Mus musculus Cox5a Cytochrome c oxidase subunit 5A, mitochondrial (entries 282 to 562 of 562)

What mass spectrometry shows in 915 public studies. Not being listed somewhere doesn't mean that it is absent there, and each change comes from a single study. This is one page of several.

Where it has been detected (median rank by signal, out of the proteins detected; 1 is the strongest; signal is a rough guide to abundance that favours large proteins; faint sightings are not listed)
  colon (Mus musculus with Citrobacter rodentium)	no. 1300 of 4700 (1 study)
  skeletal muscle endothelial cells	no. 520 of 810 (1 study)
  posterior presomitic mesoderm	no. 1600 of 7400 (1 study)
  immortalized macrophages	no. 1100 of 3400 (2 studies)
  Paneth cells	no. 1300 of 4600 (1 study)
  lineage-negative bone marrow cells	no. 1200 of 4000 (1 study)
  muscle satellite cells	no. 1000 of 2700 (1 study)
  embryo head	no. 1700 of 7400 (1 study)
  Th17 cells	no. 1400 of 4600 (2 studies, 780 to 1900)
  ear dermis	no. 880 of 2000 (1 study)
  TtT/GF cells	no. 920 of 2000 (1 study)
  hepatocellular carcinoma tumor	no. 690 of 1100 (1 study)
  alveolar type 2 cells	no. 1300 of 3700 (1 study)
  C2C12 cells	no. 1600 of 6100 (2 studies, 670 to 2600)
  Paneth cells (Mus musculus with Salmonella enterica)	no. 1400 of 4600 (1 study)
  induced regulatory T cells	no. 1300 of 3800 (1 study)
  lens	no. 1200 of 3100 (2 studies, 1100 to 1200)
  late 2-cell embryo	no. 1700 of 5200 (2 studies, 480 to 2800)
  pancreatic cancer organoids	no. 1600 of 5100 (1 study)
  lung neutrophils	no. 1500 of 4000 (2 studies)
  left atrium	no. 1700 of 5300 (2 studies, 96 to 3300)
  cecal contents (microbial community with Mus musculus)	no. 1000 of 1800 (1 study)
  naive CD8+ T cells	no. 1700 of 4700 (2 studies, 1300 to 2000)
  lymph node fibroblastic reticular cells	no. 1300 of 2800 (1 study)
  synovial fluid cells	no. 1400 of 3100 (1 study)
  back skin dermis	no. 1100 of 1900 (1 study)
  Th2 cells	no. 2100 of 7200 (2 studies, 740 to 3500)
  lens fiber cells	no. 1200 of 2300 (1 study)
  lung tumor-derived cells	no. 1100 of 2000 (1 study)
  MH22a cells	no. 2000 of 6300 (1 study)
  NSC-34 cells	no. 2000 of 6300 (1 study)
  saliva	no. 1400 of 2700 (1 study)
  reticulocytes	no. 1100 of 1900 (1 study)
  late 1-cell embryo	no. 1900 of 5200 (2 studies, 630 to 3300)
  glomeruli	no. 2700 of 9700 (1 study)
  blood myeloid cells	no. 2100 of 6000 (1 study)
  N9 microglia	no. 2300 of 6300 (1 study)
  cortical astrocytes	no. 2400 of 6500 (1 study)
  MEF cells	no. 2100 of 5100 (1 study)
  cortical GFP-negative cells	no. 2000 of 3900 (2 studies, 810 to 3200)
  germinal vesicle oocytes	no. 2000 of 3800 (2 studies, 410 to 3600)
  medial prefrontal cortex	no. 1600 of 2400 (1 study)
  brainstem	no. 1900 of 3300 (1 study)
  B16-F10 cells	no. 3100 of 7400 (1 study)
  RAW264.7 cells (Mus musculus with Streptococcus suis)	no. 1900 of 2800 (1 study)
  spinal cord neural stem cells	no. 2800 of 5400 (1 study)
  podocytes	no. 2800 of 5500 (2 studies, 1000 to 4600)
  spleen B cells	no. 2900 of 5900 (2 studies, 2500 to 3300)
  thoracic aorta	no. 2700 of 4400 (2 studies, 150 to 5200)
  lymph node T cells	no. 3400 of 7000 (1 study)
  lung adenocarcinoma cells	no. 3100 of 5500 (1 study)
  CGR8 cells	no. 3300 of 6000 (1 study)
  B16 cells	no. 3300 of 5600 (1 study)
  LLC cells	no. 3400 of 5500 (1 study)
  mammary xenograft tumor (Homo sapiens with Mus musculus)	no. 4200 of 8100 (1 study)
  hippocampal graft (Homo sapiens with Mus musculus)	no. 4500 of 7600 (1 study)

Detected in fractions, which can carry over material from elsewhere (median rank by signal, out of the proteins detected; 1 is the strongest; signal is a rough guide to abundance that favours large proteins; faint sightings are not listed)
  brain, peptide fraction (molecular weight cut-off filtrate)	no. 1 of 630 (1 study)
  inferior colliculus, synaptosome-enriched P2 fraction	no. 6 of 4700 (1 study)
  GT1-7 cells, mitochondria	no. 26 of 3400 (1 study)
  striatum, synaptic membranes	no. 26 of 2400 (1 study)
  kidney tubular epithelial cells, mitochondria	no. 20 of 1400 (1 study)
  GT1-7 cells, light organelle pellet	no. 32 of 3500 (1 study)
  striatum, synaptic mitochondria	no. 20 of 1000 (1 study)
  skeletal muscle, soluble fraction	no. 38 of 3100 (1 study)
  heart, mitochondria	no. 24 of 890 (16 studies, middle half 21 to 38)
  brain, mitochondria	no. 42 of 2400 (3 studies, 32 to 85)
  brain, mitochondrial-derived vesicles	no. 17 of 330 (1 study)
  heart, membranes	no. 60 of 3800 (2 studies, 4 to 120)
  brown adipose tissue, mitochondria	no. 40 of 1100 (7 studies, 22 to 180)
  skeletal muscle, mitochondria	no. 24 of 340 (3 studies, 5 to 58)
  iKras PDAC cells, OOPS organic phase	no. 74 of 2600 (1 study)
  cortical neuron soma, soma	no. 120 of 5800 (1 study)
  liver, mitochondria	no. 63 of 1600 (9 studies, middle half 58 to 160)
  hippocampus, autophagic vesicles	no. 74 of 1800 (1 study)
  kidney, mitochondria	no. 61 of 1100 (2 studies, 37 to 85)
  synaptosomes	no. 120 of 3000 (1 study)
  hippocampus, synaptosomes	no. 140 of 4000 (4 studies, 11 to 210)
  striatum, synaptosomes	no. 190 of 7800 (1 study)
  brain, synaptoneurosomes	no. 150 of 4300 (1 study)
  skeletal muscle, myofibrillar fraction	no. 75 of 1100 (1 study)
  hippocampus, synaptic membranes	no. 130 of 2900 (1 study)
  cortical neuron neurites, neurites	no. 170 of 4500 (1 study)
  intestinal organoids, mitochondria	no. 130 of 2700 (1 study)
  neocortex, polysomes	no. 120 of 2000 (1 study)
  cerebellar neurons, axons	no. 89 of 1100 (1 study)
  heart, amyloid fibrils	no. 47 of 310 (1 study)
  embryonic stem cells, nucleus	no. 220 of 6700 (1 study)
  liver, membranes	no. 160 of 3500 (1 study)
  hippocampus, P2 membrane fraction	no. 150 of 2900 (1 study)
  sciatic nerve, myelin	no. 87 of 1000 (1 study)
  bone marrow, membranes	no. 250 of 8500 (1 study)
  brain, extracellular vesicles	no. 98 of 1200 (2 studies, 89 to 110)
  brain, membranes	no. 140 of 2300 (2 studies, 39 to 230)
  prefrontal cortex, synaptic membranes	no. 160 of 3100 (1 study)
  brain, pericentric heterochromatin	no. 180 of 2800 (1 study)
  cerebral cortex, synaptosomes	no. 320 of 8100 (1 study)
  B16-F10 cells, protein aggregates	no. 130 of 1400 (1 study)
  heart, integral membranes	no. 130 of 1100 (1 study)
  pancreas, peptide fraction (molecular weight cut-off filtrate)	no. 88 of 510 (1 study)
  brain, nucleus	no. 220 of 3100 (1 study)
  brain, myelin	no. 130 of 1100 (2 studies, 120 to 150)
  cerebellum, synaptic membranes	no. 230 of 3000 (1 study)
  spinal cord, insoluble fraction	no. 260 of 3800 (1 study)
  brain microvessels, microvascular fragments	no. 420 of 9100 (1 study)
  triceps brachii muscle, soluble fraction	no. 120 of 720 (1 study)
  brown adipocytes, mitochondria	no. 260 of 3200 (1 study)
  brain, synaptic vesicles	no. 260 of 3100 (1 study)
  skeletal muscle, insoluble fraction	no. 200 of 1800 (1 study)
  brain, amyloid plaques	no. 120 of 610 (1 study)
  kidney, nuclear extract	no. 410 of 7200 (1 study)
  retina photoreceptor segments, photoreceptor segments	no. 270 of 3000 (1 study)
  Engelbreth-Holm-Swarm sarcoma, extracellular matrix	no. 210 of 1600 (1 study)
  gonadal white adipocytes, culture medium	no. 440 of 6900 (1 study)
  cortical neurons, axons	no. 180 of 1100 (1 study)
  cerebral cortex, synaptoneurosomes	no. 390 of 5500 (2 studies, 99 to 690)
  primary hepatocytes, culture medium	no. 290 of 2900 (1 study)
  splenic dendritic cells, intracellular compartment	no. 210 of 1500 (1 study)
  cerebral cortex, synaptic fraction	no. 220 of 1700 (1 study)
  RAW264.7 cells, extracellular vesicles	no. 180 of 930 (1 study)
  adipocytes, extracellular vesicles	no. 290 of 1800 (1 study)
  liver, nuclear extract	no. 590 of 6500 (1 study)
  neocortex, 80S ribosomes	no. 360 of 2200 (1 study)
  small intestinal epithelial cells, membranes	no. 640 of 6400 (1 study)
  striatum, extracellular vesicles	no. 230 of 790 (1 study)
  liver, cytoplasm	no. 670 of 6600 (1 study)
  kidney, integral membranes	no. 350 of 1700 (1 study)
  cerebral cortex, synaptic membranes	no. 280 of 1100 (1 study)
  retina, membranes	no. 460 of 2600 (2 studies, 220 to 700)
  brain, synaptosomes	no. 390 of 1800 (1 study)
  hepatic stellate cells, membranes	no. 580 of 3900 (1 study)
  striatum synaptosomes, synaptosomes	no. 500 of 2500 (1 study)
  urinary bladder, integral membranes	no. 440 of 1800 (1 study)
  splenic dendritic cells, plasma membrane	no. 390 of 1400 (1 study)
  spleen, integral membranes	no. 490 of 2200 (1 study)
  heart, decellularized extracellular matrix	no. 550 of 2600 (1 study)
  forebrain, integral membranes	no. 470 of 1900 (1 study)
  intestine, integral membranes	no. 490 of 1900 (1 study)
  primary hepatocytes, insoluble fraction	no. 520 of 2200 (1 study)
  pachytene/diplotene/diakinesis spermatocytes, chromatin	no. 510 of 2000 (1 study)
  liver, nucleus	no. 620 of 2800 (1 study)
  liver, pericentric heterochromatin	no. 540 of 2100 (1 study)
  lung, insoluble fraction	no. 540 of 2000 (1 study)
  stem cells, chromatin	no. 800 of 4300 (1 study)
  C2C12 cells, nucleus	no. 940 of 5800 (1 study)
  lung, extracellular vesicles	no. 640 of 2600 (1 study)
  brain and spinal cord, myelin	no. 850 of 4400 (1 study)
  pancreas, soluble fraction	no. 820 of 4000 (1 study)
  tail tendon, soluble fraction	no. 660 of 2600 (1 study)
  RAW264.7 cells, phagosomes	no. 700 of 2800 (1 study)
  mesothelial cells, membranes	no. 1100 of 6000 (1 study)
  kidney, extracted fraction	no. 660 of 2300 (1 study)
  hippocampus, FACS-sorted mossy fiber synaptosomes	no. 710 of 2400 (1 study)
  frontal cortex, synaptosomes	no. 850 of 3100 (1 study)
  cancer-associated fibroblasts, culture medium	no. 1000 of 3400 (1 study)
  lung, nuclear extract	no. 1500 of 7400 (1 study)
  cerebral cortex, cytosol	no. 1600 of 8200 (1 study)
  embryonic stem cells, nuclear extract	no. 1100 of 3800 (1 study)
  small intestinal epithelial cells, cytosol	no. 1400 of 4900 (1 study)

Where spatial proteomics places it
  mitochondrion	cortical neurons, primary neurons, liver, E14TG2a cells, RAW264.7 cells

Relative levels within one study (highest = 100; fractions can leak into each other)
  right ventricle 100, left ventricle 58, left atrium 44, right atrium 38
  heart 100, kidney 49, skeletal muscle 41, telencephalon 35, down to spleen 16
  kidney 100, lung 27, spleen 5, thymus 5
  brain pericentric heterochromatin 100, brain nucleus 83, liver nucleus 26, liver pericentric heterochromatin 22
  skeletal muscle 100, muscle-tendon junction 82, tendon 23
  BV-2 cells 100, microglia 50, cultured microglia 1
  heart 100, skeletal muscle 33, kidney 25, brain 16, down to spleen 1
  dorsal spinal cord 100, dorsal root ganglion 53, sciatic nerve 24, paw skin 14
  fractions of 4T1 cells: motile vesicles 100, blebbisomes 63, 2800 g pellet 51, small extracellular vesicles 14, down to large extracellular vesicles 11

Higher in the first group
  aorta segments of adult male Ldlr-/- mice | angiotensin II infusion vs saline | 1.7× (n=48)
  primary B cells from mouse lymph nodes | activated vs naive | 3.1× (n=3)
  mouse Ba/F3 cells expressing FLT3-ITD with the insertion in the juxtamembrane domain | quizartinib (24 h) vs untreated | 1.7× (n=4)
  brain of C57BL/6J mice | 4 weeks vs 1 week of age | 3× (n=9)
  primary CD4+ T cells from mice transduced with an empty vector | CD3/CD28 activation for 48 h vs non-stimulated, empty vector | 1.8× (n=4)
  decellularized extracellular matrix of colon from mice | DSS colitis day 38 vs healthy | 8.7× (n=5)
  cultured mouse cells with wild-type ZNG1 | Beng50 vs untreated, wild-type cells | 1.5× (n=4)
  mouse embryonic fibroblasts and early iPSC colonies during reprogramming with Yamanaka factors | CYLD-deficient vs wild-type, day 3 of reprogramming | 2.4× (n=3)
  mouse embryonic fibroblasts and early iPSC colonies during reprogramming with Yamanaka factors | CYLD-deficient vs wild-type, day 4 of reprogramming | 2.5× (n=3)
  immortalized mouse embryonic fibroblasts | Clpp knockout plus Lonp1 knockdown vs control | 1.7× (n=3)
  mouse embryonic stem cells (E14TG2a) differentiated towards epiblast-like cells | 24 h of epiblast-like cell induction vs untreated | 2.1× (n=4)
  mouse embryonic stem cells (E14TG2a) differentiated towards epiblast-like cells | 48 h of epiblast-like cell induction vs untreated | 1.7× (n=4)
  mouse E14Tg2a embryonic stem cells | PD0325901 only (CHIR99021 withdrawn) for 1 day vs 2iL | 1.8× (n=3)
  mouse embryonic stem cell-derived gastruloids | 72 h vs 0 h | 1.5× (n=3)
  kidney of C57BL/6J mice | 4 weeks vs 1 week of age | 3.5× (n=10)
  liver of male C57BL/6 mice | NPLC0393 vs no NPLC0393, both with CCl4 | 1.5× (n=3)
  liver of C57BL/6J mice | 4 weeks vs 1 week of age | 1.7× (n=10)
  livers of adult female mice after 24 h fasting | hepatocyte Tsc1 knockout with RagA GTP vs wild type | 1.4× (n=4)
  liver of female Lal-/- (lysosomal acid lipase-deficient) mice | lanifibranor (30 mg/kg, 21 days) vs vehicle | 1.7× (n=4)
  cultured primary mouse mast cells | IgE and IL-4 vs untreated | 1.6× (n=4)
  mouse embryonic fibroblast (MEF) cells | osmotic stress (sucrose 450 mosm/L, 24 h) vs control medium, both Bpgm knockdown | 1.5× (n=5)
  subcutaneous white adipose tissue of male C57BL/6J mice | cold (5 °C) vs thermoneutral (30 °C), 3 weeks | 5.3× (n=5)
  superior mesenteric artery of 14-week-old mice | smooth muscle-specific LRP1 knockout vs wild type | 8.1× (n=4)
  white adipose tissue of mice | 5% protein vs 20% protein diet, both high-carbohydrate, wild type | 2.5× (n=4)

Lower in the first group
  CD19+ B cells sorted from lymph nodes of adult C57BL/6 mice | LPS and IL-4 (24 h) vs naive | 5.2× (n=3)
  B cells purified from lymph nodes of adult C57BL/6 mice | anti-CD40 (40 h) vs naive | 2.6× (n=3)
  B cells purified from lymph nodes of adult C57BL/6 mice | anti-CD40 + IL-4 (40 h) vs naive | 1.9× (n=3)
  B cells purified from lymph nodes of adult C57BL/6 mice | anti-IgM (40 h) vs naive | 1.6× (n=3)
  B cells purified from lymph nodes of adult C57BL/6 mice | anti-IgM + anti-CD40 + IL-4 (40 h) vs naive | 1.7× (n=3)
  B cells purified from lymph nodes of adult C57BL/6 mice | anti-IgM + IL-4 (40 h) vs naive | 2× (n=3)
  bone marrow-derived macrophages from mice | LPS (48 h) vs untreated, wild type | 1.5× (n=3)
  crude mitochondrial fraction from brown adipose tissue of adult mice | cold (6 °C) for 7 days vs thermoneutrality (30 °C) | 1.6× (n=3)
  brown adipose tissue of adult mice | germline Ucp1 knockout vs wild type | 2.1× (n=8)
  C2C12 mouse myotubes | sorafenib vs DMSO | 1.5× (n=3)
  primary CD4+ T cells from mice transduced with a Foxk1 vector vs primary CD4+ T cells from mice transduced with an empty vector | FOXK1 overexpression vs empty vector, both activated with CD3/CD28 for 48 h | 1.9× (n=4)
  EpCAM+ colonic epithelial cells sorted from distal colon of C57BL/6 mice | wild-type C. rodentium-attached cells (6 dpi) vs uninfected | 1.5× (n=3)
  EpCAM+ colonic epithelial cells sorted from distal colon of C57BL/6 mice | CRM12 C. rodentium-attached cells (6 dpi) vs uninfected | 1.5× (n=3)
  in vitro activated cytotoxic T lymphocytes from mouse, maintained in IL-2 | Usp30 knockout vs wild type, IL-2 maintained | 3.4× (n=4)
  in vitro activated cytotoxic T lymphocytes from mouse, maintained in IL-2 | Usp30 knockout vs wild type, both restimulated with anti-CD3 for 4.5 h | 3.9× (n=4)
  in vitro activated cytotoxic T lymphocytes from mouse, maintained in IL-2 | Usp30 knockout vs wild type, both restimulated with anti-CD3 for 4.5 h plus cycloheximide | 3.9× (n=4)
  mouse E14Tg2a embryonic stem cells | serum/LIF steady state vs 2iL ground state | 1.5× (n=3)
  mouse E14Tg2a embryonic stem cells | 2iL to serum/LIF for 3 days vs 2iL | 2.2× (n=3)
  mouse E14Tg2a embryonic stem cells | 2iL to serum/LIF for 7 days vs 2iL | 1.5× (n=3)
  epididymal visceral white adipose tissue of mice | 4 weeks high-fat diet then 4 weeks chow vs 8 weeks regular chow | 1.8× (n=5)
  gastrocnemius muscle of adult male mice | COX10 knockout vs wild type | 3.5× (n=3)
  ultrapure mitochondria isolated from hearts of 17-week-old mice | Ssbp1 knockout vs control | 3.5× (n=5)
  heart tissue of mice | heterozygous Chchd10 mutant knock-in vs wild type | 2.6× (n=4)
  heart of young mice | cardiac-specific Cox10 knockout vs wild type | 6.6× (n=5)
  Percoll-purified mitochondria from hearts of mice | Polrmt knockout vs control | 3× (n=9)
  Percoll-purified mitochondria from hearts of mice | Tfam knockout vs control | 5× (n=2)
  Percoll-purified mitochondria from hearts of mice | Mterf4 knockout vs control | 8.2× (n=4)
  Percoll-purified mitochondria from hearts of mice | Lrpprc knockout vs control | 9× (n=3); this study has 2 more such comparisons
  hearts of mice | Rbm20-R636Q homozygous (DCM) vs wild type, both given PBS | 1.4× (n=4)
  hearts of adult C57BL/6J mice | Alpk3 W1538X mutant (control AAV9) vs wild type | 1.6× (n=5)
  NP-40 soluble fraction of left ventricles of 14-17 week old mice | Rbm20 P635L knock-in vs wild type | 1.5× (n=6)
  NP-40 soluble fraction of left ventricles of 14-17 week old mice | Rbm20 R636Q knock-in vs wild type | 1.6× (n=6)
  NP-40 soluble fraction of left ventricles of 14-17 week old mice | Rbm20 knockout vs wild type | 1.4× (n=4)
  immortalized bone-marrow-derived macrophages from mice | Pam3CSK4 (100 ng/mL, 6 h) vs untreated | 2× (n=3)
  immortalized bone-marrow-derived macrophages from mice | extracellular Kdo2-lipid A (1 ng/mL, 24 h) vs untreated | 1.8× (n=3)
  immortalized bone-marrow-derived macrophages from mice | Pam3CSK4 priming then transfected Kdo2-lipid A vs untreated | 1.6× (n=3)
  immortalized bone-marrow-derived macrophages from mice | Pam3CSK4 priming then transfected lipid IVa vs untreated | 2.1× (n=3)
  kidney of adult mice | unilateral ureteral obstruction vs sham operation | 3.7× (n=5)
  mitochondria isolated from liver of adult C3H/HeJ mice | DEN-induced tumor vs nontumor tissue of DEN-treated mice | 1.6× (n=9)
  liver of 1-year-old mice | Fbxl4 knockout vs wild type | 1.6× (n=3)
  liver of male C57BL/6 mice | CCl4 vs olive oil control | 1.4× (n=3)
  liver of LAP-tTA/tetO-MYC mice | MYC-driven hepatocellular carcinoma (MYC on) vs normal liver (MYC off) | 3.7× (n=9)
  liver tissue of adult male C57BL/6N mice on a chow diet | IMT vs vehicle, both on a chow diet | 2.8× (n=3)
  liver tissue of adult male C57BL/6N mice on a high-fat diet | IMT vs vehicle, both on a high-fat diet | 3× (n=3)
  ultrapure mitochondria isolated from liver of adult male C57BL/6N mice on a chow diet | IMT vs vehicle, both on a chow diet | 2.8× (n=3)
  ultrapure mitochondria isolated from liver of adult male C57BL/6N mice on a high-fat diet | IMT vs vehicle, both on a high-fat diet | 3.4× (n=3)
  liver of adult male C57BL/6J mice | high-fat diet alternating with ketogenic diet vs high-fat diet alone | 1.6× (n=2)
  liver of mice | advanced NASH (fibrotic) vs normal | 1.7× (n=8)
  cytoplasmic fraction of livers from 3-month-old C57BL/6 mice | hepatocyte-specific Atg7 knockout vs control | 1.6×
  lung tissue of mice | bleomycin vs saline, in Vcan heterozygous mice | 2.3× (n=3)
  mouse NIH-3T3 fibroblasts | valinomycin vs vehicle | 2.5× (n=3)
  pancreas of mice | cerulein-induced acute pancreatitis vs sham | 1.5× (n=6)
  right ventricle of mice | Pkp2 conditional knockout vs control | 2.4× (n=5)
  laser-microdissected type I fibers of soleus and tibialis anterior muscle from mice | homozygous R349P desmin knock-in vs wild type, type I fibers | 1.9× (n=3)
  laser-microdissected type IIa fibers of soleus and tibialis anterior muscle from mice | homozygous R349P desmin knock-in vs wild type, type IIa fibers | 2.1× (n=3)
  striatum of 30-week-old male mice | PolgA mtDNA mutator vs wild type, both sedentary | 1.4× (n=4)

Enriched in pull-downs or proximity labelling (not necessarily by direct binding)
  APEX2 proximity-labelling streptavidin pull-downs from mouse C2C12 myoblasts | Twinkle-APEX2 vs empty vector | quantified only in Twinkle-APEX2 (n=3)
  APEX2 proximity-labelling streptavidin pull-downs from mouse C2C12 myoblasts | Twinkle-K320E-APEX2 vs empty vector | quantified only in K320E-APEX2 (n=3)
  affinity pull-downs from cultured mouse cells | TUBA4A pull-down vs GFP alone | 2.7× (n=8)
  anti-FLAG pull-downs from mouse embryonic fibroblasts | HDAC1-FLAG pull-down vs control pull-down | 2.7× (n=4)
  anti-FLAG pull-downs from Atg7 knockout mouse embryonic fibroblasts | ATG7(1) pull-down vs empty vector pull-down | 2.1× (n=3)
  anti-FLAG pull-downs from Atg7 knockout mouse embryonic fibroblasts | ATG7(2) pull-down vs empty vector pull-down | 3.6× (n=3)
  benzonase-treated chromatin immunoprecipitates from formaldehyde-crosslinked liver of C57BL/6N mice | BMAL1 pull-down vs IgG control, with benzonase | 2.1× (n=4)
  antibody-guided proximity-labeling pull-downs from mouse RAW264.7 macrophage cells | SSBP1 antibody vs PABPC1 antibody | 3× (n=3)

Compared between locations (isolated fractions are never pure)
  extracellular vesicles from mouse 4T1 breast cancer cells | MoVes vs small EVs | 6.6× higher (n=3)
  extracellular vesicles from mouse 4T1 breast cancer cells | MoVes vs large EVs | 8.1× higher (n=3)
  Mus musculus bone marrow monocytes | CD11b-high vs CD11b-low precursors, both from control mice | 1.6× higher (n=4)
  Mus musculus brain | MDVs vs parental mitochondria, PINK1 wild-type | 2.3× higher (n=3)
  Mus musculus brain | MDVs vs parental mitochondria, PINK1 knockout | 2.2× higher (n=3)
  Mus musculus | isolated brain endothelial cells vs full brain tissue | 1.5× lower (n=4)
  Mus musculus | dorsal spinal cord vs dorsal root ganglia | 1.9× higher (n=6)
  Mus musculus | heart vs skeletal muscle | 2.4× higher (n=4)
  Mus musculus | kidney vs brain | 1.5× higher (n=2)
  Mus musculus | kidney vs brain | 1.4× higher (n=2)
  Mus musculus nuclear extract | kidney vs liver, ZT7 | 3.1× higher (n=3)
  Mus musculus | abscess vs cortex, 4 days post infection | 3× lower (n=3)
  Mus musculus | liver vs kidney | 1.5× lower (n=4)
  Mus musculus | lung vs kidney | 3.9× lower (n=3)
  mouse neural stem cells | nucleus vs whole cell input | 2.2× lower (n=4)
  Mus musculus | pDC vs cDC1 | 4× lower (n=4)
  Mus musculus | outer nuclear layer vs photoreceptor segments, in control mice | 11× lower (n=6)
  heart tissue of mice | right atrium vs right ventricle | 2.6× lower (n=3)
  myosin-heavy-chain-immunolabeled, laser-microdissected skeletal muscle fibers from soleus and tibialis anterior of wild-type mice | type IIx vs type I fibers | 1.6× higher (n=13)
  Mus musculus | epithelial cell-enriched fraction vs whole jejunum tissue | 2× higher (n=9)
  Mus musculus T-cell blasts | TIS vs parental cell lysate | quantified only in CD4 T cells (n=3)
  Mus musculus T-cell blasts | exosomes vs parental cell lysate | 21× lower (n=3)
  Mus musculus T-cell blasts | TIS vs parental cell lysate | 5.1× lower (n=3)
  soleus muscle of mice, dissected into parts | tendon vs central muscle | 4.5× lower (n=4)
  soleus muscle of mice, dissected into parts | tendon vs muscle-tendon junction | 3.8× lower (n=4)